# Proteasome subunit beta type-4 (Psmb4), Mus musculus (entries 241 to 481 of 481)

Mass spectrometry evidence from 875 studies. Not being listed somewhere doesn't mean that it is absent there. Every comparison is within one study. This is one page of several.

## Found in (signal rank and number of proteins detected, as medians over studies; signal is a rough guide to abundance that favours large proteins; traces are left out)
  heart — no. 910 of 3400 (34 studies, middle half 690 to 1200)
  hepatoma cells — no. 1500 of 8600 (1 study)
  cornea (Mus musculus with Homo sapiens) — no. 460 of 830 (1 study)
  cornea — no. 500 of 1000 (2 studies, 400 to 600)
  bone marrow neutrophils — no. 1000 of 4000 (3 studies, 590 to 1900)
  glomeruli — no. 1600 of 9700 (1 study)
  small intestine epithelium — no. 1000 of 4200 (2 studies, 790 to 1300)
  lineage-negative bone marrow cells — no. 1000 of 4000 (1 study)
  colon enterocytes — no. 620 of 1500 (1 study)
  RIL-175 cells — no. 700 of 1900 (1 study)
  kidney tubules — no. 1300 of 6100 (2 studies, 980 to 1500)
  cortex — no. 940 of 3400 (4 studies, 120 to 1200)
  intestine — no. 1300 of 6000 (4 studies, 350 to 1700)
  reprogrammed hepatocytes — no. 1000 of 3800 (1 study)
  colon (Mus musculus with Citrobacter rodentium) — no. 1100 of 4700 (1 study)
  lacrimal gland — no. 630 of 1500 (1 study)
  colon secretory progenitor cells — no. 560 of 1100 (1 study)
  triceps brachii muscle — no. 740 of 2000 (1 study)
  colon tuft cells — no. 480 of 830 (1 study)
  preMegE bone marrow progenitors — no. 1100 of 4200 (1 study)
  aortic arch — no. 740 of 1900 (2 studies, 380 to 1100)
  Pfa1 embryonic fibroblasts — no. 740 of 1900 (1 study)
  heart infarct border zone — no. 910 of 2900 (1 study)
  T cells — no. 1200 of 5100 (4 studies, 330 to 1900)
  muscle — no. 1000 of 3500 (2 studies, 840 to 1200)
  pulmonary artery smooth muscle cells — no. 800 of 2200 (1 study)
  activated splenocytes — no. 1200 of 5000 (1 study)
  spinal cord stem cell cultures — no. 1200 of 4900 (1 study)
  skin fibroblasts — no. 1300 of 5400 (1 study)
  B cells — no. 1300 of 6000 (3 studies, 850 to 1600)
  gonadal white adipose tissue — no. 560 of 1000 (1 study)
  prefrontal cortex — no. 1300 of 5600 (4 studies, 1000 to 1600)
  extensor digitorum longus muscle — no. 1000 of 3400 (2 studies, 800 to 1200)
  cone photoreceptors — no. 580 of 1100 (1 study)
  blood basophils — no. 1100 of 3700 (1 study)
  cortical GFP-negative cells — no. 1100 of 3900 (2 studies)
  activated CD4+ T cells — no. 1200 of 4600 (2 studies)
  lung tumor — no. 1300 of 5000 (2 studies, 1100 to 1400)
  frontal cortex — no. 1200 of 4200 (3 studies, 540 to 1500)
  suprachiasmatic nucleus — no. 690 of 1500 (1 study)
  muscle-tendon junction — no. 1000 of 3400 (1 study)
  sublingual gland — no. 1100 of 3900 (1 study)
  cardiomyocytes — no. 1400 of 5800 (2 studies, 1200 to 1600)
  reticulocytes — no. 810 of 2000 (1 study)
  ML-1 cells — no. 1500 of 7000 (1 study)
  olfactory bulb — no. 1100 of 3600 (3 studies, 550 to 2200)
  motor cortex — no. 830 of 2100 (1 study)
  left ventricle — no. 1300 of 4800 (5 studies, 850 to 2200)
  lymph node fibroblastic reticular cells — no. 980 of 2800 (1 study)
  kidney abscess (Mus musculus with Staphylococcus aureus) — no. 860 of 2100 (1 study)
  skeletal muscle fibers — no. 770 of 1700 (2 studies, 570 to 960)
  urine — no. 850 of 2000 (1 study)
  flexor digitorum brevis muscle — no. 790 of 1700 (1 study)
  right ventricle — no. 1300 of 4800 (4 studies, 870 to 1800)
  submandibular gland — no. 1200 of 3900 (1 study)
  cultured hippocampal neurons — no. 1300 of 4400 (1 study)
  splenic CD4+ T cells — no. 800 of 1700 (1 study)
  hippocampal slice culture — no. 830 of 1800 (1 study)
  right atrium — no. 1500 of 5500 (2 studies, 1100 to 1900)
  left atrium — no. 1400 of 5300 (2 studies, 1100 to 1800)
  podocytes — no. 1500 of 5500 (2 studies, 1100 to 1800)
  lymph node T cells — no. 1700 of 7000 (1 study)
  quadriceps muscle — no. 1300 of 4000 (3 studies, 1300 to 2100)
  heart left ventricle — no. 1200 of 3500 (6 studies, 740 to 2100)
  fetal liver HSPCs — no. 1300 of 3800 (1 study)
  forebrain — no. 1400 of 4700 (2 studies, 1100 to 1700)
  glomerular endothelial cells — no. 1300 of 4000 (1 study)
  abscess interface (Mus musculus with Staphylococcus aureus) — no. 980 of 2200 (1 study)
  thalamus — no. 1500 of 5200 (2 studies, 1000 to 2000)
  colon epithelial cells — no. 1600 of 5800 (4 studies, 940 to 2600)
  mast cells — no. 1800 of 6600 (1 study)
  mesangial cells — no. 1300 of 3500 (1 study)
  muscle satellite cells — no. 1100 of 2700 (1 study)
  ventral tegmental area — no. 1300 of 3200 (1 study)
  hepatocytes — no. 1400 of 3900 (5 studies, 430 to 1900)
  kidney cortex — no. 950 of 1700 (2 studies, 860 to 1000)
  mini-oocytes — no. 1800 of 6000 (1 study)
  tendon — no. 1300 of 3000 (2 studies, 970 to 1600)
  LSK hematopoietic stem and progenitor cells — no. 910 of 1500 (1 study)
  ventral mesencephalon — no. 910 of 1500 (1 study)
  medial forebrain bundle — no. 910 of 1500 (1 study)
  B16 cells — no. 1800 of 5600 (1 study)
  medial prefrontal cortex — no. 1200 of 2400 (1 study)
  liver sinusoidal endothelial cells — no. 1900 of 6500 (1 study)
  liver endothelial cells — no. 1500 of 4100 (1 study)
  primary hepatocytes — no. 1700 of 4900 (2 studies, 730 to 2700)
  embryo head — no. 2100 of 7400 (1 study)
  renal proximal tubule cells — no. 1100 of 2000 (1 study)
  nucleus accumbens — no. 1100 of 1900 (3 studies, 730 to 1300)
  cerebrospinal fluid — no. 1100 of 2000 (2 studies, 850 to 1400)
  Purkinje cells — no. 1300 of 2600 (1 study)
  synovial fluid — no. 1100 of 2000 (1 study)
  dorsal root ganglion macrophages — no. 1100 of 1900 (1 study)
  colonic mucus — no. 1000 of 1500 (1 study)
  diaphragm — no. 2100 of 6100 (1 study)
  cortical astrocytes — no. 1700 of 3900 (2 studies, 440 to 3000)
  LLC cells — no. 2200 of 5500 (1 study)
  NSC-34 cells — no. 2500 of 6300 (1 study)
  N9 microglia — no. 2600 of 6300 (1 study)
  KPK cells — no. 2200 of 3700 (1 study)
  colon epithelium (Mus musculus with Citrobacter rodentium) — no. 3100 of 6300 (1 study)
  KP-1 cells — no. 2500 of 3600 (1 study)
  B16-F10 cells — no. 3700 of 7400 (1 study)
  MH22a cells — no. 3600 of 6300 (1 study)
  gastric epithelial cells — no. 3000 of 4400 (1 study)
  hippocampal graft (Homo sapiens with Mus musculus) — no. 4800 of 7600 (1 study)

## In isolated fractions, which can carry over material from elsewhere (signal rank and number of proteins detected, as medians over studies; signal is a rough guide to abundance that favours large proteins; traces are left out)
  C2C12 cells, nucleus — no. 110 of 5800 (1 study)
  bone marrow-derived macrophages, culture medium — no. 98 of 1200 (1 study)
  stem cells, chromatin — no. 180 of 4300 (1 study)
  macrophages, ribosomes — no. 120 of 1400 (1 study)
  bone marrow, cytoplasm — no. 280 of 7300 (1 study)
  heart, membranes — no. 190 of 2700 (1 study)
  bone marrow-derived macrophages, extracellular vesicles — no. 120 of 830 (1 study)
  brain, extracellular vesicles — no. 250 of 3700 (1 study)
  cortical cultures, culture medium (Mus musculus with Human alphaherpesvirus 1) — no. 220 of 2600 (1 study)
  hippocampus, cytosol — no. 380 of 7800 (1 study)
  embryonic tissues, ribosomes — no. 100 of 570 (1 study)
  cortical neuron neurites, neurites — no. 300 of 4500 (1 study)
  neocortex, 80S ribosomes — no. 220 of 2200 (1 study)
  bone marrow neutrophils, neutrophil extracellular traps — no. 310 of 4600 (1 study)
  cancer-associated fibroblasts, culture medium — no. 270 of 3400 (1 study)
  cortical cultures, culture medium — no. 240 of 2500 (1 study)
  bone marrow neutrophils, neutrophil extracellular traps (Mus musculus with SFTS virus) — no. 310 of 4200 (1 study)
  C2C12 cells, cytoplasm — no. 400 of 6900 (1 study)
  forebrain, ribosome-enriched fraction — no. 98 of 400 (1 study)
  embryonic fibroblasts, culture medium — no. 240 of 2300 (2 studies, 230 to 250)
  brain endothelial cells, extracellular vesicles — no. 360 of 4900 (1 study)
  testis, extracellular vesicles — no. 120 of 500 (1 study)
  liver, membranes — no. 320 of 3500 (1 study)
  pancreas, soluble fraction — no. 340 of 4000 (1 study)
  gonadal white adipocytes, culture medium — no. 450 of 6900 (1 study)
  cerebral cortex, cytosol — no. 500 of 8200 (1 study)
  SCLC cells, extracellular vesicles — no. 270 of 2300 (1 study)
  mesothelial cells, cytosol — no. 370 of 4200 (1 study)
  bone marrow c-Kit+ cells, culture medium — no. 190 of 1000 (1 study)
  cortical neuron soma, soma — no. 440 of 5800 (1 study)
  embryonic stem cells, nucleus — no. 370 of 4200 (1 study)
  small intestinal epithelial cells, cytosol — no. 420 of 4900 (1 study)
  RAW264.7 cells, culture medium — no. 160 of 680 (1 study)
  embryonic stem cells, ribosome-associated proteins — no. 170 of 730 (1 study)
  brain, peptide fraction (molecular weight cut-off filtrate) — no. 160 of 630 (1 study)
  cortical neurons, membranes — no. 290 of 1900 (1 study)
  embryonic stem cells, ribosome pellet — no. 180 of 730 (1 study)
  adipocytes, extracellular vesicles — no. 220 of 1000 (1 study)
  small intestine, extracellular vesicles — no. 210 of 900 (1 study)
  skeletal muscle, insoluble fraction — no. 310 of 1800 (1 study)
  astrocytes, culture medium — no. 430 of 3400 (1 study)
  embryonic fibroblasts, chromatin gradient fraction 2 — no. 320 of 1900 (1 study)
  lung, extracellular vesicles — no. 390 of 2600 (1 study)
  liver, extracellular vesicles — no. 280 of 1400 (1 study)
  C2C12 myotubes, culture medium — no. 280 of 1200 (1 study)
  hepatic stellate cells, cytosol — no. 450 of 3100 (1 study)
  embryonic fibroblasts, cytoplasm — no. 370 of 2000 (1 study)
  embryonic stem cells, cytosol — no. 490 of 3300 (1 study)
  9091 pancreatic cancer cells, culture medium — no. 470 of 2700 (1 study)
  pancreatic cancer cells, culture medium — no. 470 of 2800 (1 study)
  placenta, extracellular vesicles — no. 320 of 1200 (1 study)
  hepatocytes, culture medium — no. 340 of 1400 (1 study)
  brain microvessels, microvascular fragments — no. 880 of 9100 (1 study)
  primary hepatocytes, culture medium — no. 520 of 2900 (1 study)
  neocortex, polysomes — no. 430 of 2000 (1 study)
  dental epithelium, nucleus — no. 440 of 2000 (1 study)
  Neuro-2a cells, soluble fraction — no. 350 of 1300 (1 study)
  liver, cytoplasm — no. 870 of 6600 (1 study)
  retina, membranes — no. 720 of 4200 (1 study)
  hippocampus, soluble fraction — no. 430 of 1500 (1 study)
  striatum synaptosomes, synaptosomes — no. 580 of 2500 (1 study)
  E0771 LM2 cells, plasma membrane — no. 670 of 3300 (1 study)
  retina photoreceptor segments, photoreceptor segments — no. 640 of 3000 (1 study)
  MC38 cells, culture medium — no. 490 of 1800 (1 study)
  frontal cortex, synaptosomes — no. 670 of 3000 (1 study)
  embryonic fibroblasts, membranes — no. 780 of 3700 (1 study)
  liver, post-nuclear supernatant — no. 790 of 3800 (1 study)
  kidney, nuclear extract — no. 1100 of 7200 (1 study)
  lung, nuclear extract — no. 1100 of 7400 (1 study)
  retina outer nuclear layer, outer nuclear layer — no. 780 of 3200 (1 study)
  cerebral cortex, synaptosomes — no. 1100 of 6400 (2 studies, 980 to 1300)
  skeletal muscle, soluble fraction — no. 810 of 3100 (1 study)
  bone marrow, membranes — no. 1400 of 8500 (1 study)
  hippocampus, synaptosomes — no. 1200 of 6400 (2 studies, 1100 to 1300)
  T-cell blasts, exosomes — no. 880 of 3100 (1 study)
  cerebral cortex, synaptoneurosomes — no. 1500 of 8600 (1 study)
  liver, nuclear extract — no. 1300 of 6500 (1 study)
  MH-S cells, extracellular vesicles — no. 1200 of 4300 (1 study)
  small intestinal epithelial cells, membranes — no. 1500 of 6400 (1 study)
  gastrocnemius muscle, soluble fraction — no. 1200 of 4300 (1 study)
  inferior colliculus, synaptosome-enriched P2 fraction — no. 1400 of 4700 (1 study)
  striatum, synaptosomes — no. 1800 of 7800 (1 study)
  mesothelial cells, membranes — no. 1800 of 6000 (1 study)

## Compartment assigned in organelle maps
  proteasome — kidney, liver, tibialis anterior muscle, E14TG2a cells
  cytosol — RAW264.7 cells

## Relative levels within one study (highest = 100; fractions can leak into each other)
  lung 100, spleen 78, thymus 63, kidney 7
  tendon 100, muscle-tendon junction 84, skeletal muscle 34
  gonadal adipose tissue 100, subcutaneous white adipose tissue 96, skeletal muscle 93, heart 85, down to kidney 47
  fractions of neural stem cells: cytosol 100, whole 46, nucleus 10
  fractions of 4T1 cells: 2800 g pellet 100, large extracellular vesicles 84, small extracellular vesicles 72, blebbisomes 38, down to motile vesicles 36

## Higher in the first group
  blood plasma of haptoglobin-knockout mice | 5 days after Trypanosoma brucei brucei infection vs before infection, in haptoglobin-knockout mice | 1.7x (n=4)
  TCA/acetone-precipitated serum of adult male DBA/2 mice | malaria-associated ARDS at 9 days post-infection vs uninfected control | 4.9x (n=4)
  mouse embryonic fibroblasts and early iPSC colonies during reprogramming with Yamanaka factors | day 3 vs day 0 of reprogramming, wild-type | 1.6x (n=3)
  hearts of 26-day-old Bud23 fl/fl mice | Bud23 knockout (Mck-Cre) vs Cre-negative littermate control | 1.7x (n=3)
  heart tissue of mice | heterozygous Chchd10 mutant knock-in vs wild type | 1.4x (n=4)
  liver of LAP-tTA/tetO-MYC mice | MYC-driven hepatocellular carcinoma (MYC on) vs normal liver (MYC off) | 2.2x (n=9)
  cytoplasmic fraction of livers from 3-month-old C57BL/6 mice | hepatocyte-specific Atg7 knockout vs control | 1.9x
  cytoplasmic fraction of livers from 3-month-old C57BL/6 mice | hepatocyte Atg7 knockout with p62 S351A vs control | 1.6x
  matrix vesicles isolated from extracellular matrix of MC3T3-E1 mouse osteoblast cultures | day 21 vs day 7 of osteogenic differentiation | 1.8x (n=3)

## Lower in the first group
  brown adipose tissue of mice | 12 weeks high-fat diet vs chow diet, in wild type | 1.6x (n=4)
  mouse embryonic fibroblasts and early iPSC colonies during reprogramming with Yamanaka factors | CYLD-deficient vs wild-type, day 4 of reprogramming | 1.9x (n=3)
  mouse EPP2 pancreatic cancer cells with doxycycline-induced Cas9 | Elp3 knockout vs control, both with 50 nM rapamycin | 2x (n=5)
  heart tissue of mice | Barth syndrome model vs wild type, both given solvent | 2.1x (n=3)
  inguinal white adipose tissue of adult male C57BL/6J mice | high-fat diet-induced obesity vs chow-fed control | 1.6x (n=5)
  extracellular vesicles from J774 mouse macrophage cultures | Coxiella burnetii infection vs uninfected | 2x
  cytoplasmic fraction of livers from 3-month-old C57BL/6 mice | p62 T352A knock-in vs p62 wild type, both with hepatocyte Atg7 knockout | 1.6x
  oocyte-like cells (mini-oocytes) induced in culture from mouse embryonic stem cells vs fully grown oocytes collected from ovaries of mice | 4F mini-oocytes (day 21) vs in vivo fully grown oocytes | 3.4x (n=3)
  oocyte-like cells (mini-oocytes) induced in culture from mouse embryonic stem cells vs fully grown oocytes collected from ovaries of mice | 8F mini-oocytes (day 21) vs in vivo fully grown oocytes | 2.7x (n=3)
  mouse NIH-3T3 fibroblasts | valinomycin with oleic acid vs valinomycin alone | 1.7x (n=3)
  mouse NIH/3T3 fibroblasts | cycloheximide vs control | 1.7x (n=4)
  sorted male germ cells from mouse testis | zygotene vs leptotene spermatocytes | 2.5x (n=3)
  tear fluid of C57BL/6 mice | female vs male, in aged mice | 1.6x (n=9)

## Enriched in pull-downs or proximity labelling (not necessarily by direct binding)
  immunoprecipitates from the cytoplasmic fraction of mouse B16 melanoma cells | anti-EZH2 pull-down vs IgG control | 2.3x (n=3)
  streptavidin pull-downs of biotinylated proteins from mouse cortical neurons | PSD95 turboID vs cytosolic turboID | quantified only in PSD95 turboID (n=2)
  streptavidin pull-downs from L3-L5 dorsal root ganglia of adult mice fed biotin water | Advillin-Cre TurboID vs Cre-negative control, both given biotin water | quantified only in TurboID neurons (n=8)
  control-antibody and anti-ESRRB chromatin immunoprecipitates from crosslinked mouse E14 embryonic stem cells | anti-ESRRB IP vs control antibody IP, asynchronous cells | quantified only in Asyn ESRRB IP (n=3)
  pull-downs with avidin beads from mouse liver lysate | RACK2 pull-down vs beads without RACK2 | 52x (n=2)
  streptavidin pull-downs from mouse N2a cells stably expressing myc-APEX2-CCNF | APEX2-CCNF biotinylation with biotin-phenol vs without biotin-phenol | quantified only in with biotin-phenol (n=3)
  pull-downs with biotinylated peptides from sciatic nerve axoplasm of mice | R3 peptide pull-down vs A3 control peptide pull-down | quantified only in R3 peptide (n=3)

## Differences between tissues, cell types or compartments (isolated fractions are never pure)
  extracellular vesicles from mouse 4T1 breast cancer cells | MoVes vs small EVs | 1.8x lower (n=3)
  extracellular vesicles from mouse 4T1 breast cancer cells | MoVes vs large EVs | 2.7x lower (n=3)
  Mus musculus brain | pericentric heterochromatin vs whole nuclei, brain | quantified only in brain nuclei (n=3)
  Mus musculus | brain capillary fraction vs whole brain lysate | 2.7x lower (n=4)
  Mus musculus | isolated brain endothelial cells vs full brain tissue | 1.5x lower (n=4)
  Mus musculus | cTECs vs mTECs | 1.3x higher (n=3)
  Mus musculus | liver vs brain | 1.5x higher (n=2)
  Mus musculus | lung vs kidney | 13x higher (n=3)
  mouse neural stem cells | nucleus vs whole cell input | 4.8x lower (n=4)
  mouse neural stem cells | nucleus vs cytosol | 11x lower (n=4)
  Mus musculus | preCFU-E vs preMegE, both wild type | 1.6x higher (n=3)
  Mus musculus T-cell blasts | TIS vs parental cell lysate | 2.7x lower (n=3)
  Mus musculus T-cell blasts | TIS vs parental cell lysate | 1.7x lower (n=3)
  soleus muscle of mice, dissected into parts | tendon vs central muscle | 2.8x higher (n=4)

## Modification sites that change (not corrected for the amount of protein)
  Y102 phosphotyrosine (P99026): mouse NMuMG mammary epithelial cells stably expressing the indicated construct | Fgfr2 lacking exon 18 vs full-length Fgfr2 | 2.2x higher (n=3)